Whole-cell proteome of Desulfitobacterium hafniense strain DCB-2 pooled across fermentative and respiratory growth conditions (1 to 390 of 2735)

Desulfitobacterium hafniense DCB-2 is a strictly anaerobic, metabolically versatile bacterium that can respire organohalogens such as 3-chloro-4-hydroxyphenylacetate (organohalide respiration), as well as fumarate, and can also ferment pyruvate. Cells were grown in six conditions: pyruvate alone, pyruvate with fumarate, and lactate or hydrogen (with acetate as carbon source) paired with fumarate or 3-chloro-4-hydroxyphenylacetate. Sodium sulfide was added as a reducing agent. Digested peptides from all conditions were labelled with isobaric tags and combined, so this list reflects a mixture of all growth states rather than any single one.

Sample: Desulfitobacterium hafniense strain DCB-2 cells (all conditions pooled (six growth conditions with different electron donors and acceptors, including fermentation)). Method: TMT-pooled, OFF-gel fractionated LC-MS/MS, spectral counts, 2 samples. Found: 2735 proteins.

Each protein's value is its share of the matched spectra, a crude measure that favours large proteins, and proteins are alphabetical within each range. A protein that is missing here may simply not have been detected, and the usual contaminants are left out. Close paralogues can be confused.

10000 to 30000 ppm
Symbol	Protein
Dhaf_4483	Putative cell wall binding repeat 2-containing protein

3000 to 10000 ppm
Symbol	Name
Dhaf_0054	Pyruvate:ferredoxin oxidoreductase
Dhaf_2242	Peptidoglycan-binding LysM
Dhaf_2797	CO-methylating acetyl-CoA synthase
Dhaf_3720	Uncharacterized protein
Dhaf_4309	Urocanate reductase
dnaK	Chaperone protein DnaK
groEL	Chaperonin GroEL
rpoB	DNA-directed RNA polymerase subunit beta
rpoC	DNA-directed RNA polymerase subunit beta'
secA	Protein translocase subunit SecA
tuf	Elongation factor Tu

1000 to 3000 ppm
Gene name	Protein
ackA	Acetate kinase
ahcY	Adenosylhomocysteinase
alaS	Alanine--tRNA ligase
argS	Arginine--tRNA ligase
asnS	Asparagine--tRNA ligase
aspS	Aspartate--tRNA(Asp/Asn) ligase
atpA	ATP synthase subunit alpha
atpD	ATP synthase subunit beta
bipA	Large ribosomal subunit assembly factor BipA
clpB	Chaperone protein ClpB
clpX	ATP-dependent Clp protease ATP-binding subunit ClpX
cobT	Nicotinate-nucleotide--dimethylbenzimidazole phosphoribosyltransferase
cprA	3-chloro-4-hydroxyphenylacetate reductive dehalogenase
dapA	4-hydroxy-tetrahydrodipicolinate synthase
dapL	LL-diaminopimelate aminotransferase
Dhaf_0002	Beta sliding clamp
Dhaf_0077	Methylenetetrahydrofolate reductase
Dhaf_0132	peptidylprolyl isomerase
Dhaf_0135	Histone family protein DNA-binding protein
Dhaf_0187	Meso-diaminopimelate D-dehydrogenase
Dhaf_0229	Peptidase U32
Dhaf_0235	Penicillin-binding protein 1A
Dhaf_0249	4Fe-4S ferredoxin
Dhaf_0252	Sulfite reductase, dissimilatory-type alpha subunit
Dhaf_0253	Sulfite reductase, dissimilatory-type beta subunit
Dhaf_0267	Ribonucleoside-diphosphate reductase
Dhaf_0351	Anaerobic ribonucleoside-triphosphate reductase
Dhaf_0382	Rubrerythrin
Dhaf_0389	ATPase AAA-2 domain protein
Dhaf_0453	4-phytase
Dhaf_0476	Alkyl hydroperoxide reductase C
Dhaf_0631	DEAD/DEAH box helicase domain protein
Dhaf_0634	Superfamily I DNA/RNA helicase
Dhaf_0637	Helicase domain protein
Dhaf_0639	Swt1-like HEPN domain-containing protein
Dhaf_0740	60 kDa chaperonin
Dhaf_0851	FAD-dependent pyridine nucleotide-disulphide oxidoreductase
Dhaf_0861	tryptophan synthase
Dhaf_0992	Uncharacterized protein
Dhaf_1187	Beta-lactamase domain protein
Dhaf_1327	Glutamine synthetase catalytic region
Dhaf_1388	RNA binding S1 domain protein
Dhaf_1397	NADH dehydrogenase (Quinone)
Dhaf_1471	Phosphoribosylformylglycinamidine synthase
Dhaf_1485	Lipoprotein
Dhaf_1503	Major membrane immunogen, membrane-anchored lipoprotein
Dhaf_1504	FAD:protein FMN transferase
Dhaf_1513	Rhodanese domain protein
Dhaf_1523	Isocitrate dehydrogenase
Dhaf_1985	Iron-sulfur cluster carrier protein
Dhaf_2068	Alanine dehydrogenase
Dhaf_2112	Methyl-accepting chemotaxis sensory transducer
Dhaf_2235	Rubrerythrin
Dhaf_2259	Basic membrane lipoprotein
Dhaf_2273	Peptidoglycan-binding LysM
Dhaf_2659	NMT1/THI5 like domain protein
Dhaf_2674	N-acetylmuramoyl-L-alanine amidase
Dhaf_2742	Hydrogen:quinone oxidoreductase
Dhaf_2743	Hydrogenase (NiFe) small subunit HydA
Dhaf_2755	Pyruvate kinase
Dhaf_2770	Dipeptidase
Dhaf_2774	Electron-transferring-flavoprotein dehydrogenase
Dhaf_2775	Electron transfer flavoprotein alpha/beta-subunit
Dhaf_2776	Electron transfer flavoprotein small subunit
Dhaf_2793	CO dehydrogenase/acetyl-CoA synthase delta subunit, TIM barrel
Dhaf_2795	Ferredoxin
Dhaf_2796	CO dehydrogenase/acetyl-CoA synthase delta subunit, TIM barrel
Dhaf_2798	Carbon monoxide dehydrogenase
Dhaf_2826	Abortive phage infection protein C-terminal domain-containing protein
Dhaf_2933	CoA-substrate-specific enzyme activase
Dhaf_2954	Cell divisionFtsK/SpoIIIE
Dhaf_2972	Elongation factor G
Dhaf_3016	Extracellular solute-binding protein family 5
Dhaf_3017	Oligopeptide/dipeptide ABC transporter, ATPase subunit
Dhaf_3035	Uncharacterized protein
Dhaf_3050	Oligopeptidase F
Dhaf_3053	Threonine synthase
Dhaf_3061	PRC-barrel domain-containing protein
Dhaf_3083	4Fe-4S ferredoxin-type domain-containing protein
Dhaf_3085	Malate dehydrogenase (Oxaloacetate-decarboxylating) (NADP(+))
Dhaf_3086	Citryl-CoA lyase
Dhaf_3089	Succinate--CoA ligase (ADP-forming)
Dhaf_3118	ATP-dependent RNA helicase CshA
Dhaf_3146	Aldehyde oxidase and xanthine dehydrogenase molybdopterin binding
Dhaf_3214	IMP dehydrogenase
Dhaf_3228	D-lactate dehydrogenase (cytochrome)
Dhaf_3311	Methyl-accepting chemotaxis sensory transducer with Cache sensor
Dhaf_3314	Band 7 protein
Dhaf_3353	uroporphyrinogen-III C-methyltransferase
Dhaf_3360	4Fe-4S ferredoxin iron-sulfur binding domain protein
Dhaf_3501	Glutamate synthase (NADPH), homotetrameric
Dhaf_3507	Biotin carboxylase
Dhaf_3667	Peptidase M16 domain protein
Dhaf_3774	Methyl-accepting chemotaxis sensory transducer
Dhaf_3837	Dak phosphatase
Dhaf_3844	non-specific serine/threonine protein kinase
Dhaf_3912	2-hydroxyglutaryl-CoA dehydratase D-component
Dhaf_3939	Type I-B CRISPR-associated protein Cas8b/Csh1
Dhaf_3960	Urocanate reductase
Dhaf_4155	Chemotaxis protein CheA
Dhaf_4166	Flagellar hook-associated protein 2
Dhaf_4189	Flagellin
Dhaf_4234	nitrite reductase (cytochrome
Dhaf_4251	Pyruvate, phosphate dikinase
Dhaf_4325	Methyltransferase cognate corrinoid protein
Dhaf_4326	Methyltransferase
Dhaf_4327	Tetrahydromethanopterin S-methyltransferase
Dhaf_4346	Septum site-determining protein MinD
Dhaf_4362	Methyl-accepting chemotaxis sensory transducer
Dhaf_4382	D-lactate dehydrogenase (Cytochrome)
Dhaf_4383	FAD linked oxidase domain protein
Dhaf_4384	Glycolate oxidase iron-sulfur subunit
Dhaf_4393	Methyl-accepting chemotaxis sensory transducer
Dhaf_4430	Methyl-accepting chemotaxis sensory transducer
Dhaf_4449	ATP-dependent endonuclease of the OLD family-like protein
Dhaf_4462	Rhamnan synthesis F
Dhaf_4464	Methyltransferase type 12
Dhaf_4476	Ig domain protein group 2 domain protein
Dhaf_4481	Ig domain protein
Dhaf_4489	Glycoside hydrolase family 18
Dhaf_4493	Glutamine--scyllo-inositol transaminase
Dhaf_4504	Nucleotide sugar dehydrogenase
Dhaf_4517	Glycolate oxidase iron-sulfur subunit
Dhaf_4518	FAD linked oxidase domain protein
Dhaf_4520	Acriflavin resistance protein
Dhaf_4521	Efflux transporter, RND family, MFP subunit
Dhaf_4553	ABC transporter substrate-binding protein
Dhaf_4587	Peptidase M24
Dhaf_4636	Methyl-accepting chemotaxis sensory transducer
Dhaf_4839	Fructose-1,6-bisphosphate aldolase, class II
Dhaf_4850	Alanine--glyoxylate transaminase
Dhaf_4852	Glutamate dehydrogenase
Dhaf_4926	Extracellular ligand-binding receptor
fhs	Formate--tetrahydrofolate ligase
floA	Flotillin-like protein FloA
folD	Bifunctional protein FolD
frr	Ribosome-recycling factor
ftsH	ATP-dependent zinc metalloprotease FtsH
ftsZ	Cell division protein FtsZ
fusA	Elongation factor G
gatA	Glutamyl-tRNA(Gln) amidotransferase subunit A
gatB	Aspartyl/glutamyl-tRNA(Asn/Gln) amidotransferase subunit B
glnS	Glutamine--tRNA ligase
glyA	Serine hydroxymethyltransferase
glyS	Glycine--tRNA ligase beta subunit
groES	Co-chaperonin GroES
guaA	GMP synthase [glutamine-hydrolyzing]
gyrA	DNA gyrase subunit A
gyrB	DNA gyrase subunit B
hppA	Putative K(+)-stimulated pyrophosphate-energized sodium pump
hslU	ATP-dependent protease ATPase subunit HslU
htpG	Chaperone protein HtpG
ileS	Isoleucine--tRNA ligase
ilvA	L-threonine dehydratase
ilvC	Ketol-acid reductoisomerase (NADP(+))
infB	Translation initiation factor IF-2
iscS	Cysteine desulfurase IscS
ispH	4-hydroxy-3-methylbut-2-enyl diphosphate reductase
katG	Catalase-peroxidase
leuS	Leucine--tRNA ligase
lon	Lon protease
lysS	Lysine--tRNA ligase
menD	2-succinyl-5-enolpyruvyl-6-hydroxy-3-cyclohexene-1-carboxylate synthase
metG	Methionine--tRNA ligase
metK	S-adenosylmethionine synthase
murE	UDP-N-acetylmuramoyl-L-alanyl-D-glutamate--2,6-diaminopimelate ligase
mutS	DNA mismatch repair protein MutS
mutS2	Endonuclease MutS2
napA	Nitrate reductase
nuoD	NADH-quinone oxidoreductase subunit D
pgk	Phosphoglycerate kinase
pheT	Phenylalanine--tRNA ligase beta subunit
plsX	Phosphate acyltransferase
pnp	Polyribonucleotide nucleotidyltransferase
polA	DNA polymerase I
proS	Proline--tRNA ligase
pyrG	CTP synthase
rex	Redox-sensing transcriptional repressor Rex
rnj	Ribonuclease J
rny	Ribonuclease Y
rplA	Large ribosomal subunit protein uL1
rplB	Large ribosomal subunit protein uL2
rplE	Large ribosomal subunit protein uL5
rplF	Large ribosomal subunit protein uL6
rplJ	Large ribosomal subunit protein uL10
rplL	Large ribosomal subunit protein bL12
rplN	Large ribosomal subunit protein uL14
rplO	Large ribosomal subunit protein uL15
rplQ	Large ribosomal subunit protein bL17
rpoA	DNA-directed RNA polymerase subunit alpha
rpsB	Small ribosomal subunit protein uS2
rpsC	Small ribosomal subunit protein uS3
rpsD	Small ribosomal subunit protein uS4
rpsG	Small ribosomal subunit protein uS7
rpsJ	Small ribosomal subunit protein uS10
rpsK	Small ribosomal subunit protein uS11
rpsM	Small ribosomal subunit protein uS13
secD	Multifunctional fusion protein
serS	Serine--tRNA ligase
smc	Chromosome partition protein Smc
thrS	Threonine--tRNA ligase
tsf	Elongation factor Ts
uvrA	UvrABC system protein A
valS	Valine--tRNA ligase

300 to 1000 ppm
Gene name	Name
acsA	Acetyl-coenzyme A synthetase
adk	Adenylate kinase
argG	Argininosuccinate synthase
argH	Argininosuccinate lyase
aroC	Chorismate synthase
asd	Aspartate-semialdehyde dehydrogenase
atpF	ATP synthase subunit b
atpG	ATP synthase gamma chain
clpP	ATP-dependent Clp protease proteolytic subunit
cobQ	Cobyric acid synthase
codY	Global transcriptional regulator CodY
cysS	Cysteine--tRNA ligase
deoC	Deoxyribose-phosphate aldolase
Dhaf_0065	Transcriptional regulator, AbrB family
Dhaf_0151	Dihydropteroate synthase
Dhaf_0247	Uncharacterized protein
Dhaf_0283	Methyl-accepting chemotaxis sensory transducer
Dhaf_0304	Nitrilase/cyanide hydratase and apolipoprotein N-acyltransferase
Dhaf_0337	Extracellular solute-binding protein family 5
Dhaf_0469	isochorismate synthase
Dhaf_0491	S-layer domain protein
Dhaf_0514	Iron-containing alcohol dehydrogenase
Dhaf_0638	DUF1156 domain-containing protein
Dhaf_0686	Methyl-accepting chemotaxis sensory transducer
Dhaf_0713	Reductive dehalogenase
Dhaf_0716	60 kDa chaperonin
Dhaf_0721	Uroporphyrinogen decarboxylase (URO-D) domain-containing protein
Dhaf_0760	Nuclease SbcCD subunit C
Dhaf_0815	Band 7 protein
Dhaf_0837	Uncharacterized protein
Dhaf_0868	Nitrite and sulphite reductase 4Fe-4S region
Dhaf_0903	Citrate synthase
Dhaf_1043	Extracellular solute-binding protein family 3
Dhaf_1127	UPF0210 protein Dhaf_1127
Dhaf_1133	Aconitate hydratase domain protein
Dhaf_1149	cysteine synthase
Dhaf_1173	2-hydroxy-3-oxopropionate reductase
Dhaf_1174	Hydroxypyruvate isomerase
Dhaf_1271	Extracellular solute-binding protein family 5
Dhaf_1316	Propeptide PepSY amd peptidase M4
Dhaf_1328	Methyl-accepting chemotaxis sensory transducer with Cache sensor
Dhaf_1373	Methyl-accepting chemotaxis sensory transducer
Dhaf_1389	Amidohydrolase
Dhaf_1398	Formate dehydrogenase, alpha subunit
Dhaf_1473	Adenylosuccinate lyase
Dhaf_1499	FAD:protein FMN transferase
Dhaf_1505	FAD-dependent pyridine nucleotide-disulphide oxidoreductase
Dhaf_1509	Formate dehydrogenase
Dhaf_1514	ATP-dependent DNA helicase
Dhaf_1515	inorganic diphosphatase
Dhaf_1610	Methyl-accepting chemotaxis sensory transducer
Dhaf_1981	UPF0251 protein Dhaf_1981
Dhaf_1982	Dinitrogenase iron-molybdenum cofactor biosynthesis protein
Dhaf_2035	Chromosome segregation ATPase-like protein
Dhaf_2037	Hydrogenase, Fe-only
Dhaf_2044	Transcriptional regulator, GntR family
Dhaf_2177	Methyl-accepting chemotaxis sensory transducer
Dhaf_2184	Uncharacterized protein
Dhaf_2185	CRISPR-associated protein TM1801
Dhaf_2258	ABC transporter related
Dhaf_2260	Ferritin
Dhaf_2295	Rubrerythrin
Dhaf_2304	Rubrerythrin
Dhaf_2409	Putative signal transduction protein with CBS and DRTGG domains
Dhaf_2410	DNA polymerase III subunit alpha
Dhaf_2475	Thioredoxin-disulfide reductase
Dhaf_2517	Phospho-2-dehydro-3-deoxyheptonate aldolase
Dhaf_2677	DNA topoisomerase (ATP-hydrolyzing)
Dhaf_2756	Glyceraldehyde-3-phosphate dehydrogenase
Dhaf_2792	Dihydropteroate synthase DHPS
Dhaf_2815	Phosphoglucomutase
Dhaf_2902	Peptidase M29 aminopeptidase II
Dhaf_2910	4Fe-4S ferredoxin-type domain-containing protein
Dhaf_2997	Peptidyl-prolyl cis-trans isomerase
Dhaf_3018	Oligopeptide/dipeptide ABC transporter, ATPase subunit
Dhaf_3087	CoA-binding domain protein
Dhaf_3127	Nucleotide-binding protein Dhaf_3127
Dhaf_3136	Methyl-accepting chemotaxis sensory transducer
Dhaf_3243	aspartate kinase
Dhaf_3260	Iron-sulfur cluster binding protein
Dhaf_3280	Uncharacterized protein
Dhaf_3310	Ferredoxin
Dhaf_3317	Phage shock protein A, PspA
Dhaf_3406	L-lactate permease
Dhaf_3426	Tryptophan--tRNA ligase
Dhaf_3428	Polynucleotide adenylyltransferase region
Dhaf_3471	Molybdopterin oxidoreductase
Dhaf_3481	Stage 0 sporulation protein A homolog
Dhaf_3502	Oxidoreductase FAD/NAD(P)-binding domain protein
Dhaf_3508	Acetyl-CoA carboxylase, biotin carboxyl carrier protein
Dhaf_3545	Acetyl-CoA acetyltransferase
Dhaf_3609	GTP diphosphokinase
Dhaf_3611	Single-stranded-DNA-specific exonuclease RecJ
Dhaf_3617	Acetolactate synthase
Dhaf_3629	Probable transcriptional regulatory protein Dhaf_3629
Dhaf_3659	Aspartokinase
Dhaf_3727	Copper-exporting P-type ATPase
Dhaf_3792	Carbon monoxide dehydrogenase
Dhaf_3814	3-oxoacyl-[acyl-carrier-protein] synthase 2
Dhaf_3815	Probable nitronate monooxygenase
Dhaf_3817	3-oxoacyl-[acyl-carrier-protein] reductase
Dhaf_3819	Probable nitronate monooxygenase
Dhaf_3847	Protein serine/threonine phosphatase
Dhaf_3888	ABC transporter related
Dhaf_3896	YicC family protein
Dhaf_3938	CRISPR-associated protein, CT1132 family
Dhaf_4099	Flagellar Assembly Protein A N-terminal region domain-containing protein
Dhaf_4124	Flagellar hook protein FlgE
Dhaf_4133	Flagellar biosynthesis protein FlhF
Dhaf_4150	Flagellar M-ring protein
Dhaf_4178	Radical SAM domain protein
Dhaf_4188	Glycosyl transferase family 2
Dhaf_4266	Selenocysteine-specific elongation factor
Dhaf_4271	Formate dehydrogenase, alpha subunit
Dhaf_4303	LPXTG-motif cell wall anchor domain protein
Dhaf_4341	Radical SAM domain protein
Dhaf_4427	Carboxyl-terminal protease
Dhaf_4450	ATPase
Dhaf_4465	ABC transporter related
Dhaf_4480	Outer membrane efflux protein
Dhaf_4482	Putative cell wall binding repeat 2-containing protein
Dhaf_4505	Polysaccharide biosynthesis protein CapD
Dhaf_4543	Methyl-accepting chemotaxis sensory transducer
Dhaf_4550	Extracellular solute-binding protein family 3
Dhaf_4565	Diguanylate cyclase and metal dependent phosphohydrolase
Dhaf_4567	Rubrerythrin
Dhaf_4691	Cytoplasmic chaperone TorD family protein
Dhaf_4744	Transketolase central region
Dhaf_4837	Fructose-1,6-bisphosphatase
Dhaf_4928	Adenylosuccinate lyase
Dhaf_4930	endopeptidase La
fabH	Beta-ketoacyl-[acyl-carrier-protein] synthase III
ffh	Signal recognition particle protein
glmS	Glutamine--fructose-6-phosphate aminotransferase [isomerizing]
gltX	Glutamate--tRNA ligase
hemC	Porphobilinogen deaminase
hemL	Glutamate-1-semialdehyde 2,1-aminomutase
ilvD	Dihydroxy-acid dehydratase
khpB	RNA-binding protein KhpB
lepA	Elongation factor 4
leuC	3-isopropylmalate dehydratase large subunit
menB	1,4-dihydroxy-2-naphthoyl-CoA synthase
mnmG	tRNA uridine 5-carboxymethylaminomethyl modification enzyme MnmG
mreB	Cell shape-determining protein MreB
mtaD	5-methylthioadenosine/S-adenosylhomocysteine deaminase
ndk	Nucleoside diphosphate kinase
nuoC	NADH-quinone oxidoreductase subunit C
nusA	Transcription termination/antitermination protein NusA
obg	GTPase Obg
pckA	Phosphoenolpyruvate carboxykinase (ATP)
purA	Adenylosuccinate synthetase
purH	Bifunctional purine biosynthesis protein PurH
pyrC	Dihydroorotase
pyrE	Orotate phosphoribosyltransferase
pyrF	Orotidine 5'-phosphate decarboxylase
recA	Protein RecA
ribBA	Riboflavin biosynthesis protein RibBA
ribH	6,7-dimethyl-8-ribityllumazine synthase
rplC	Large ribosomal subunit protein uL3
rplK	Large ribosomal subunit protein uL11
rplM	Large ribosomal subunit protein uL13
rplS	Large ribosomal subunit protein bL19
rplV	Large ribosomal subunit protein uL22
rplX	Large ribosomal subunit protein uL24
rpsH	Small ribosomal subunit protein uS8
rpsI	Small ribosomal subunit protein uS9
rpsP	Small ribosomal subunit protein bS16
rpsQ	Small ribosomal subunit protein uS17
rpsS	Small ribosomal subunit protein uS19
selA	L-seryl-tRNA(Sec) selenium transferase
spoVG	Putative septation protein SpoVG
topB	DNA topoisomerase 3
uvrB	UvrABC system protein B
ychF	Ribosome-binding ATPase YchF

Pyruvate:ferredoxin oxidoreductase ranks near the top, alongside the carbon monoxide dehydrogenase/acetyl-CoA synthase subunits of the Wood-Ljungdahl pathway and the reductive dehalogenase CprA, which is the terminal enzyme of organohalide respiration. Chaperones (DnaK, GroEL), elongation factors and ATP synthase subunits are also prominent, as expected for a whole-cell extract. Values are each protein's share of total spectral counts, not absolute amounts. Spectral counts favour large proteins such as the RNA polymerase beta and beta' subunits. Condition-specific enzymes are also diluted by pooling across growth states.